C4b-binding protein (C4bpa), Mus musculus

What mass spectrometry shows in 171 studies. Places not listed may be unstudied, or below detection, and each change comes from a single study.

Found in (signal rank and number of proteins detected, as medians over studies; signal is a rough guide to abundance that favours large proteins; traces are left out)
- synovial fluid; rank 110 of 2000 (1 study)
- blood serum; rank 82 of 350 (7 studies, 40 to 120)
- blood plasma (Mus musculus with Candida albicans); rank 97 of 450 (1 study)
- blood plasma; rank 110 of 430 (18 studies, middle half 80 to 130)
- ascites; rank 220 of 1500 (2 studies, 86 to 350)
- efferent mesenteric lymph; rank 110 of 350 (1 study)
- sperm; rank 520 of 4200 (3 studies, 330 to 660)
- afferent mesenteric lymph; rank 150 of 330 (1 study)
- thoracic aorta; rank 830 of 7900 (1 study)
- kidney glomerulus; rank 900 of 8800 (1 study)
- peripheral nerve; rank 540 of 2900 (1 study)
- glomerulus; rank 1100 of 6100 (5 studies, 430 to 3000)
- urine; rank 400 of 610 (3 studies, 310 to 660)
- feces (microbial community with Mus musculus); rank 450 of 750 (1 study)
- bronchoalveolar lavage fluid; rank 760 of 1900 (2 studies, 290 to 1200)
- cerebrospinal fluid; rank 760 of 1900 (4 studies, 280 to 960)
- aorta; rank 1100 of 4000 (2 studies)
- subcutaneous white adipose tissue; rank 1400 of 6100 (3 studies, 1300 to 1700)
- sciatic nerve; rank 1700 of 6400 (5 studies, 470 to 2700)
- epididymal white adipose tissue; rank 1500 of 4600 (4 studies, 1200 to 2000)
- right atrium; rank 1800 of 5500 (1 study)
- left atrium; rank 1900 of 5500 (1 study)
- heart infarct border zone; rank 1400 of 2900 (1 study)
- glomeruli; rank 2500 of 9700 (1 study)
- gonadal adipose tissue; rank 2200 of 6400 (1 study)
- saliva; rank 1300 of 2200 (1 study)
- aortic root; rank 1400 of 2400 (1 study)
- subcutaneous adipose tissue; rank 2200 of 6200 (2 studies, 670 to 3800)
- aortic arch; rank 1200 of 1700 (1 study)
- visceral adipose tissue; rank 2300 of 6300 (2 studies, 530 to 4100)
- cecal submucosal edema; rank 1400 of 2100 (1 study)
- neuroblastoma tumor; rank 2800 of 8200 (2 studies, 1900 to 3700)
- diaphragm; rank 2500 of 6100 (1 study)
- heart left ventricle; rank 2300 of 5000 (3 studies, 2100 to 2900)
- liver; rank 2400 of 5300 (50 studies, middle half 1800 to 3000)
- heart; rank 2300 of 4500 (13 studies, middle half 1800 to 2800)
- left ventricle; rank 2600 of 5200 (2 studies, 2200 to 3000)
- right ventricle; rank 2600 of 5100 (1 study)
- lung; rank 3000 of 6300 (9 studies, middle half 2000 to 3600)
- adipose tissue; rank 3100 of 6500 (1 study)
- brown adipose tissue; rank 3000 of 6000 (4 studies, 2200 to 3900)
- small intestine; rank 3200 of 6900 (1 study)
- kidney; rank 3300 of 6300 (10 studies, middle half 2500 to 3700)
- ovary; rank 3500 of 6900 (2 studies, 3200 to 3700)
- jejunum; rank 3700 of 7600 (2 studies, 3400 to 4100)
- bloodstream-form parasites (Trypanosoma brucei brucei with Mus musculus); rank 3500 of 5300 (1 study)
- colon; rank 4300 of 8200 (2 studies, 4000 to 4600)
- hepatocytes; rank 4300 of 7100 (2 studies, 3400 to 5200)
- gonadal white adipocytes; rank 4500 of 7600 (1 study)
- stomach; rank 4700 of 7700 (1 study)
- testis; rank 5300 of 9500 (2 studies, 4000 to 6500)
- pancreas; rank 4900 of 7900 (1 study)
- spleen; rank 5300 of 8500 (2 studies, 4800 to 5700)

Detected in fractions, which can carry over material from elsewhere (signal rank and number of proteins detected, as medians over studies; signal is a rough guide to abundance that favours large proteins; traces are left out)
- blood serum, glycoprotein enrichment; rank 55 of 600 (1 study)
- blood serum, chylomicrons; rank 46 of 320 (1 study)
- blood serum, depleted of abundant proteins; rank 88 of 740 (5 studies, 43 to 200)
- blood serum, VLDL; rank 130 of 960 (1 study)
- blood serum, LDL; rank 110 of 400 (1 study)
- primary hepatocytes, culture medium; rank 350 of 2900 (1 study)
- reprogrammed hepatocytes, culture medium; rank 330 of 1700 (1 study)

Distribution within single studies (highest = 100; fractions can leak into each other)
- subcutaneous white adipose tissue 100, gonadal adipose tissue 51, liver 46, kidney 38, down to brain 6
- sciatic nerve 100, paw skin 30, dorsal root ganglion 17

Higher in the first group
- high-fat diet vs normal chow diet, in aorta arch of adult male Ldlr-/- mice: 3.4x (n=5)
- Candida albicans infection vs naive, in wild-type mice, in blood plasma of C57BL/6J wild-type mice: 1.9x (n=6)
- Candida albicans infection vs naive, in TCRα-deficient mice, in blood plasma of TCRα-deficient mice: 1.6x (n=6)
- yeast infection (72 h) vs naive, in wild-type mice, in blood plasma of 8-week-old C57BL/6J wild-type mice: 1.9x (n=6)
- yeast infection (72 h) vs naive, in TCRα-knockout mice, in blood plasma of 8-week-old TCRα-knockout mice: 1.6x (n=6)
- Emc3 knockout vs floxed control, in brown adipose tissue of mice: 2x (n=3)
- nephrin immunization vs PBS control, in isolated glomeruli from kidneys of mice: 3.5x (n=6)
- high-fat diet-induced obesity vs chow-fed control, in inguinal white adipose tissue of adult male C57BL/6J mice: 1.9x (n=5)
- 4 weeks vs 1 week of age, in kidney of C57BL/6J mice: quantified only in 4 weeks (n=10)
- DEN-induced tumor vs saline-treated liver, in mitochondria isolated from liver of adult C3H/HeJ mice: 4.2x (n=8)
- DEN-induced tumor vs nontumor tissue of DEN-treated mice, in mitochondria isolated from liver of adult C3H/HeJ mice: 4.4x (n=9)
- CCl4 vs olive oil control, in liver of male C57BL/6 mice: 1.5x (n=3)
- 4 weeks vs 1 week of age, in liver of C57BL/6J mice: 7.1x (n=10)
- advanced NASH (fibrotic) vs normal, in liver of mice: 1.5x (n=8)
- hepatocyte-specific Atg7 knockout vs control, in cytoplasmic fraction of livers from 3-month-old C57BL/6 mice: 2.8x
- hepatocyte Atg7 knockout with p62 S351A vs control, in cytoplasmic fraction of livers from 3-month-old C57BL/6 mice: 3.3x
- hepatocyte Atg7 knockout with p62 T352A vs control, in cytoplasmic fraction of livers from 3-month-old C57BL/6 mice: 3.3x
- cisplatin-treated alveolar lesions vs vehicle-treated central lesions, in microdissected small cell lung cancer tumor areas from formalin-fixed lungs of RPF genetically engineered mice: 9.1x (n=3)
- cerulein-induced acute pancreatitis vs sham, in pancreas of mice: 2.3x (n=6)
- 4 weeks vs 1 week of age, in spleen of C57BL/6J mice: quantified only in 4 weeks (n=10)
- smooth muscle-specific LRP1 knockout vs wild type, in superior mesenteric artery of 14-week-old mice: quantified only in LRP1 knockout (n=4)
- proximal tubule megalin deletion vs Cre-negative control, before cardiac arrest and CPR, in 24 h urine collections from adult LRP2(fl/fl);apoE-Cre mice: 28x (n=2)

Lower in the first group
- caloric restriction vs control diet, in blood plasma of UM-HET3 mice: 1.6x (n=26)
- 5 days after Trypanosoma brucei brucei infection vs before infection, in haptoglobin-knockout mice, in blood plasma of haptoglobin-knockout mice: 1.6x (n=4)
- cold (5 °C) vs thermoneutral (30 °C), 3 weeks, in small-protein-enriched blood plasma of male C57BL/6J mice: 2.2x (n=8)
- pexidartinib (PLX3397) microglia depletion vs untreated control, in cerebrospinal fluid of 3-month-old C57BL/6J mice: 2x (n=9)
- NPLC0393 vs no NPLC0393, both with CCl4, in liver of male C57BL/6 mice: 1.6x (n=3)
- hepatocyte Tsc1 knockout vs wild type, in livers of adult female mice after 24 h fasting: 1.5x (n=4)
- liver-specific Lonp1 knockout vs wild type, in liver of mice: 1.6x (n=3)
- cold (5 °C) vs thermoneutral (30 °C), 3 weeks, in liver of male C57BL/6J mice: 1.6x (n=8)
- 24 h 2D culture of primary hepatocytes vs whole liver, in primary hepatocytes isolated from liver of adult male C57BL/6NTac mice and 2D-cultured vs liver of adult male C57BL/6NTac mice: quantified only in Liver (n=8)
- 14-week-old vs 4-week-old females, in sciatic nerve of C57BL/6J mice: 1.7x (n=3)
- Tmem232 knockout vs wild type, in sperm from the cauda epididymis of 8-week-old male mice: 1.7x (n=3)
- cold (5 °C) vs thermoneutral (30 °C), 3 weeks, in subcutaneous white adipose tissue of male C57BL/6J mice: 2.1x (n=5)

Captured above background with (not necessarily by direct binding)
- anti-Z-AAT immunoprecipitation in PiZ mice vs in wild-type mice, in anti-human alpha-1 antitrypsin immunoprecipitates from livers of male C57BL/6J mice: quantified only in AAT IP PiZ (n=4)

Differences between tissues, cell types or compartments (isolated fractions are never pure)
- kidney vs liver, ZT4, in Mus musculus nuclear extract: 4.9x higher (n=3)
- right atrium vs right ventricle, in heart tissue of mice: 2.8x higher (n=3)